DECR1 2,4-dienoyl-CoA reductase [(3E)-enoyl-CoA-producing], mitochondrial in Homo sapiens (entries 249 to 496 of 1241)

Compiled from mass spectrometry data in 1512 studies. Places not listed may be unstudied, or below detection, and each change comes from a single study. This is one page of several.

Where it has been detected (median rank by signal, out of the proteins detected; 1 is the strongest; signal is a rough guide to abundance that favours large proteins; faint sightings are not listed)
Huh7 cells (Homo sapiens with MERS coronavirus): rank 680 of 6900 (1 study)
metastatic pancreatic ductal adenocarcinoma tumor: rank 680 of 7000 (1 study)
H441 cells: rank 710 of 7600 (3 studies, 580 to 750)
occipital cortex: rank 510 of 3800 (1 study)
ovarian tumor: rank 710 of 7300 (3 studies, 420 to 760)
MOLT-4 cells: rank 620 of 5600 (2 studies, 590 to 640)
monocyte-derived dendritic cells: rank 380 of 2100 (1 study)
K562 cells: rank 640 of 5900 (23 studies, middle half 490 to 1100)
HFFF2 cells: rank 680 of 6700 (1 study)
platelets: rank 470 of 3100 (7 studies, 310 to 620)
pancreatic neuroendocrine neoplasm: rank 700 of 7000 (1 study)
parietal cortex: rank 510 of 3700 (1 study)
iPSC-derived neural cells: rank 770 of 8300 (1 study)
duodenum: rank 310 of 1300 (2 studies, 300 to 310)
pancreatic tumor: rank 610 of 5100 (4 studies, 530 to 830)
KM12 cells: rank 630 of 5500 (2 studies, 440 to 820)
frontal cortex: rank 500 of 3500 (6 studies, 260 to 1400)
cerebral organoids: rank 630 of 5400 (9 studies, middle half 570 to 870)
OVCAR-3 cells: rank 730 of 7300 (3 studies, 650 to 1000)
breast tumor: rank 490 of 3200 (9 studies, middle half 390 to 580)
differentiated neural progenitor cells: rank 660 of 5900 (1 study)
OCI-Ly1 cells: rank 760 of 7900 (1 study)
iPSC-derived midbrain dopaminergic neurons: rank 710 of 6800 (2 studies, 660 to 760)
medulla oblongata: rank 460 of 2900 (1 study)
amniotic fluid cells: rank 450 of 2700 (1 study)
stem cell-derived cardiomyocyte aggregates: rank 540 of 4000 (1 study)
cardiac endothelial cells: rank 790 of 8400 (1 study)
cervical squamous cell carcinoma cells: rank 690 of 6300 (1 study)
sensorimotor cortex: rank 490 of 3200 (1 study)
urinary bladder: rank 480 of 3100 (2 studies, 340 to 620)
BT40 cells: rank 590 of 4600 (1 study)
lung endothelial cells: rank 800 of 8500 (1 study)
SIG-M5 cells: rank 670 of 5800 (1 study)
colon submucosa/wall: rank 480 of 3000 (1 study)
H4 cells: rank 630 of 5100 (1 study)
T24 cells: rank 670 of 5700 (3 studies, 660 to 880)
colorectal cancer organoids: rank 700 of 6200 (3 studies, 160 to 1500)
A549-hACE2 cells: rank 720 of 6700 (1 study)
liver endothelial cells: rank 810 of 8400 (1 study)
lung tumor: rank 610 of 4700 (5 studies, 500 to 760)
bone marrow reticulocytes: rank 370 of 1700 (1 study)
thyroid gland: rank 560 of 4000 (3 studies, 320 to 580)
EOL-1 cells: rank 680 of 5900 (1 study)
iPSC-derived dopaminergic neurons: rank 840 of 8800 (1 study)
KARPAS-45 cells: rank 520 of 3400 (1 study)
brain: rank 600 of 4500 (4 studies, 430 to 810)
UPMM3 cells: rank 510 of 3200 (1 study)
KM12L4a cells: rank 680 of 5600 (1 study)
CHLA-266 cells: rank 480 of 2700 (1 study)
neuroepithelial stem cells: rank 520 of 3200 (1 study)
peripheral blood leukocytes: rank 580 of 4100 (1 study)
astrocytes: rank 580 of 4000 (3 studies, 400 to 1000)
iPSC-derived astrocytes (Homo sapiens with JC polyomavirus): rank 790 of 7600 (1 study)
Huh7 cells: rank 760 of 6900 (13 studies, middle half 620 to 800)
SaOS-2 cells: rank 670 of 5400 (2 studies, 310 to 1000)
stem cell-derived islets: rank 630 of 4700 (1 study)
bronchoalveolar lavage fluid: rank 520 of 3200 (2 studies, 200 to 840)
cancer-associated fibroblasts: rank 760 of 6700 (2 studies, 380 to 1100)
HCC1937 cells: rank 590 of 4100 (1 study)
umbilical cord blood: rank 430 of 2200 (1 study)
SU-DIPGXIII cells: rank 480 of 2600 (1 study)
U251 cells: rank 680 of 5400 (3 studies, 620 to 1200)
induced regulatory T cells: rank 550 of 3500 (1 study)
hematopoietic stem cells: rank 550 of 3500 (1 study)
CD34+ bone marrow cells: rank 600 of 4100 (1 study)
Calu-3 cells (Homo sapiens with Severe acute respiratory syndrome coronavirus 2): rank 810 of 7400 (4 studies, 640 to 1200)
T cells: rank 590 of 3900 (6 studies, 340 to 840)
CD8+ T cell clones: rank 500 of 2800 (1 study)
HUVEC: rank 730 of 6000 (7 studies, 600 to 1000)
MRC-5 cells (Homo sapiens with Simian adenovirus Y25 with Severe acute respiratory syndrome coronavirus 2): rank 730 of 5900 (1 study)
cerebral cortex: rank 700 of 5500 (5 studies, 610 to 790)
SKM-1 cells: rank 730 of 6000 (1 study)
PANC-1 and stellate cell co-culture: rank 440 of 2200 (1 study)
keratinocytes: rank 600 of 4100 (6 studies, 470 to 1900)
cholangiocytes: rank 820 of 7500 (1 study)
kidney endothelial cells: rank 880 of 8500 (1 study)
CaOV3 cells: rank 680 of 5000 (1 study)
RPMI-8226 cells: rank 670 of 4900 (3 studies, 380 to 820)
SD-1 cells: rank 720 of 5700 (1 study)
germinal vesicle oocytes: rank 740 of 6000 (1 study)
PEER cells: rank 560 of 3400 (1 study)
SK-MEL-28 cells: rank 800 of 7000 (2 studies, 750 to 850)
glioblastoma: rank 560 of 3400 (8 studies, middle half 520 to 660)
nasal epithelium ALI culture (Homo sapiens with Severe acute respiratory syndrome coronavirus 2): rank 630 of 4300 (1 study)
WM239A cells: rank 810 of 7200 (1 study)
coronary artery endothelial cells: rank 600 of 3900 (4 studies, 170 to 710)
brainstem organoids: rank 530 of 3000 (1 study)
HepAD38 cells: rank 640 of 4400 (1 study)
organotypic epidermis: rank 790 of 6700 (1 study)
prostate cancer cells: rank 810 of 7100 (3 studies, 150 to 1500)
melanoma: rank 830 of 7300 (3 studies, 670 to 1400)
H292 cells: rank 400 of 1700 (1 study)
middle temporal gyrus: rank 550 of 3200 (1 study)
MDA-MB-231-LM2 cells: rank 730 of 5600 (1 study)
ES-2 cells: rank 680 of 4800 (1 study)
induced neurons: rank 750 of 5900 (5 studies, 350 to 1300)
Purkinje cells: rank 570 of 3400 (1 study)
OE19 cells: rank 560 of 3200 (1 study)
Calu-3 cells: rank 840 of 7400 (2 studies, 490 to 1200)
iPSC-derived cardiac cells: rank 810 of 6800 (1 study)
UT-7 cells: rank 760 of 5900 (1 study)
blood outgrowth endothelial cells: rank 900 of 8300 (1 study)
A549-hACE2 cells (Homo sapiens with Severe acute respiratory syndrome coronavirus 2): rank 810 of 6700 (1 study)
bone marrow mesenchymal stromal cells: rank 690 of 4800 (2 studies, 560 to 820)
high-grade glioma: rank 580 of 3500 (2 studies, 390 to 770)
HFFF-TERT fibroblasts (Homo sapiens with human cytomegalovirus): rank 760 of 5800 (1 study)
B cells: rank 540 of 2900 (3 studies, 300 to 670)
bladder cancer cell lines: rank 700 of 4900 (1 study)
vagina (microbial community with Homo sapiens): rank 230 of 520 (1 study)
brain endothelial cells: rank 930 of 8500 (1 study)
Panc 10.05 cells: rank 740 of 5500 (1 study)
H1792 cells: rank 540 of 2900 (1 study)
T-ALL cells: rank 870 of 7500 (1 study)
choroid plexus organoids: rank 800 of 6300 (1 study)
HFF-1 cells: rank 700 of 4700 (4 studies, 600 to 960)
H1975 cells: rank 560 of 3000 (1 study)
head and neck squamous cell carcinoma tumor: rank 980 of 9200 (1 study)
T47D cells: rank 670 of 4300 (8 studies, middle half 570 to 790)
NUGC cells: rank 490 of 2200 (1 study)
HFF-1 cells (Homo sapiens with Human betaherpesvirus 5): rank 730 of 5100 (1 study)
liver sinusoidal endothelial cells: rank 850 of 6800 (1 study)
NIH:OVCAR-3 cells: rank 720 of 4900 (1 study)
NCI-H929 cells: rank 950 of 8500 (1 study)
fibroblasts: rank 780 of 5700 (6 studies, 500 to 1300)
RCC4 cells: rank 820 of 6300 (1 study)
Panc-1 cells: rank 760 of 5300 (9 studies, middle half 600 to 960)
aortic endothelial cells: rank 820 of 6100 (2 studies, 790 to 840)
dermis: rank 500 of 2300 (3 studies, 470 to 950)
cerebellum: rank 640 of 3700 (5 studies, 500 to 1000)
bronchial epithelial cells: rank 640 of 3700 (3 studies, 550 to 1200)
nasal epithelium ALI culture: rank 690 of 4300 (1 study)
CD8+ T cells: rank 510 of 2400 (4 studies, 360 to 880)
EA.hy926 cells: rank 930 of 7900 (2 studies, 640 to 1200)
Huh7 cells (Homo sapiens with SARS coronavirus): rank 850 of 6500 (1 study)
bone marrow leukemic blasts: rank 490 of 2200 (1 study)
lentoid bodies: rank 990 of 8700 (1 study)
skin fibroblasts: rank 680 of 4100 (9 studies, middle half 570 to 810)
intervertebral disc (Homo sapiens with Mycobacterium tuberculosis): rank 400 of 1400 (1 study)
HPB-ALL cells: rank 600 of 3200 (1 study)
proximal colon: rank 420 of 1600 (1 study)
3D bone model: rank 620 of 3300 (1 study)
2-cell embryo: rank 830 of 6100 (1 study)
dermal microvascular endothelial cells: rank 870 of 6700 (2 studies, 490 to 1300)
placental villi (Homo sapiens with Zika virus): rank 610 of 3200 (1 study)
glomeruli: rank 660 of 3800 (2 studies, 530 to 800)
dental pulp stem cells: rank 710 of 4400 (1 study)
neural stem cells: rank 980 of 8400 (2 studies, 770 to 1200)
anus: rank 540 of 2600 (1 study)
white matter: rank 600 of 3100 (4 studies, 440 to 770)
A431 cells: rank 850 of 6200 (4 studies, 680 to 1400)
H460 cells: rank 750 of 4800 (2 studies, 610 to 890)
dermal fibroblasts: rank 790 of 5300 (10 studies, middle half 770 to 1000)
NUGC-4 cells: rank 520 of 2300 (1 study)
iPSC-derived endothelial cells: rank 890 of 6700 (1 study)
iPSC-derived retinal pigment epithelium: rank 950 of 7600 (1 study)
brain microvascular endothelial cells: rank 760 of 4900 (5 studies, 750 to 910)
kidney organoids: rank 680 of 3800 (2 studies, 590 to 780)
SeAx cells: rank 650 of 3500 (1 study)
UPMM2 cells: rank 600 of 3000 (1 study)
premotor cortex: rank 670 of 3700 (1 study)
epithelium overlying fibroblastic foci: rank 560 of 2500 (1 study)
HepG2 cells: rank 850 of 5800 (21 studies, middle half 620 to 1100)
bone marrow stromal cells: rank 590 of 2800 (2 studies, 530 to 650)
thymus: rank 620 of 3100 (1 study)
BT12 cells: rank 540 of 2400 (1 study)
retinal pigment epithelium: rank 950 of 7100 (1 study)
OV231 cells: rank 950 of 7200 (1 study)
acute myeloid leukemia cells: rank 740 of 4300 (1 study)
hepatocyte-like cells: rank 640 of 3300 (1 study)
PC-3 and PC-3M cells: rank 580 of 2600 (1 study)
cytotrophoblast progenitor cells: rank 610 of 2900 (1 study)
cerebellar cortex: rank 440 of 1500 (1 study)
Kasumi-1 cells: rank 760 of 4500 (3 studies, 590 to 1600)
iPSC-derived neuronal cells: rank 990 of 7600 (1 study)
SK-OV-3 cells: rank 710 of 3900 (5 studies, 570 to 1000)
H1688 cells: rank 530 of 2200 (1 study)
iPSC-derived cardioids: rank 770 of 4600 (1 study)
internal thoracic artery endothelial cells: rank 630 of 3000 (1 study)
distal colon: rank 450 of 1600 (1 study)
T2 cells: rank 790 of 4700 (1 study)
MM6 cells: rank 890 of 5900 (1 study)
GP2d cells: rank 920 of 6200 (1 study)
skin: rank 520 of 2000 (13 studies, middle half 360 to 690)
SCC13 cells: rank 770 of 4400 (1 study)
ovarian clear cell carcinoma cells: rank 920 of 6100 (1 study)
honeycomb cyst airway: rank 700 of 3500 (1 study)
seminal plasma: rank 330 of 780 (1 study)
BE(2)-C cells: rank 870 of 5400 (2 studies, 320 to 1400)
substantia nigra: rank 670 of 3200 (4 studies, 510 to 800)
HPAC cells: rank 580 of 2400 (3 studies, 580 to 720)
skeletal muscle myotubes: rank 690 of 3400 (2 studies, 580 to 800)
RMG-1 cells: rank 600 of 2500 (1 study)
SW48 cells: rank 690 of 3400 (1 study)
CCRF-CEM cells: rank 720 of 3600 (1 study)
pancreatic cancer cells: rank 940 of 6300 (3 studies, 680 to 1200)
kidney stone: rank 240 of 400 (1 study)
CA1 region of hippocampus: rank 870 of 5300 (1 study)
HEK293A cells: rank 790 of 4400 (1 study)
HaCaT cells: rank 680 of 3200 (8 studies, middle half 520 to 1100)
osteoblasts: rank 1000 of 7100 (1 study)
U1 cells (Homo sapiens with Human immunodeficiency virus 1): rank 970 of 6400 (1 study)
SW1990 cells: rank 1000 of 7000 (1 study)
LOUCY cells: rank 730 of 3600 (1 study)
circulating osteoprogenitor cells: rank 650 of 2900 (1 study)
HFFF-TERT fibroblasts (Homo sapiens with Human betaherpesvirus 5): rank 1000 of 7000 (2 studies, 900 to 1200)
colon organoids: rank 710 of 3300 (3 studies, 390 to 1000)
ARPE-19 cells: rank 990 of 6600 (2 studies, 910 to 1100)
OMM2.5 cells: rank 710 of 3400 (1 study)
dental pulp: rank 360 of 870 (1 study)
intermediate monocytes: rank 790 of 4100 (1 study)
hepatic progenitor cells: rank 720 of 3400 (1 study)
carotid atherosclerotic plaque: rank 820 of 4400 (1 study)
neural progenitor cells: rank 940 of 5700 (5 studies, 730 to 3200)
esophageal epithelium: rank 620 of 2500 (1 study)
RERF-LC-KJ cells: rank 710 of 3300 (1 study)
hTERT-BJ-5ta fibroblasts: rank 600 of 2300 (1 study)
A549 cells (Homo sapiens with Influenza A virus): rank 1100 of 7100 (4 studies, 420 to 1200)
mammary epithelial and breast cancer cell lines: rank 820 of 4300 (1 study)
MCF7 and T47D cells: rank 1100 of 7400 (1 study)
22Rv1 cells: rank 910 of 5100 (8 studies, middle half 440 to 1000)
Huh1 cells: rank 970 of 5900 (2 studies, 590 to 1300)
enteroids: rank 1000 of 6300 (1 study)
Ramos cells: rank 850 of 4500 (5 studies, 690 to 1200)
trophectoderm stem cells: rank 690 of 3000 (1 study)
MCF7-TR cells: rank 450 of 1300 (1 study)
neuroblastoma cells: rank 660 of 2700 (2 studies, 580 to 740)
HSC-6 cells: rank 720 of 3200 (1 study)
ascending colon: rank 600 of 2300 (1 study)
gingival crevicular fluid (Homo sapiens with microbial community): rank 630 of 2500 (1 study)
telencephalic organoids: rank 980 of 5900 (1 study)
pancreatic tumor epithelium: rank 720 of 3200 (1 study)
paraganglioma: rank 750 of 3500 (1 study)
MFM223 and MDA-MB-231 cells: rank 1100 of 6900 (1 study)
LS1034 cells: rank 1100 of 7900 (1 study)
VCaP cells: rank 1100 of 7100 (1 study)
MOLT-16 cells: rank 750 of 3400 (1 study)
RT-112 cells: rank 660 of 2600 (1 study)
testicular peritubular cells: rank 650 of 2600 (2 studies, 580 to 730)
PL45 cells: rank 640 of 2500 (1 study)
lung: rank 730 of 3200 (10 studies, middle half 530 to 840)
SKOV3-IP1 cells: rank 1000 of 6300 (1 study)
esophagus: rank 680 of 2800 (6 studies, 440 to 990)
olfactory mucosa: rank 750 of 3300 (1 study)
NCI-H1975 cells: rank 960 of 5500 (2 studies, 690 to 1200)
SGBS preadipocytes: rank 660 of 2600 (1 study)
aortic smooth muscle cells: rank 950 of 5300 (1 study)
KYSE-270 cells: rank 1200 of 8300 (1 study)
MUTZ-3 cells: rank 850 of 4200 (1 study)